== Bos taurus Core Histone H2A/H2B/H3 domain-containing protein (LOC523458) ==

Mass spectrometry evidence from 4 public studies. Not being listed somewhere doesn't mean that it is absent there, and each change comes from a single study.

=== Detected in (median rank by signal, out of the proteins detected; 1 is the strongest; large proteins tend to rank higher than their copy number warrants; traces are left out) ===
- sperm  rank 690 of 1700 (3 studies, 640 to 1100)
- MDBK cells  rank 1300 of 3100 (1 study)
- MDBK cells (Bos taurus with Caprine alphaherpesvirus 1)  rank 2200 of 3100 (1 study)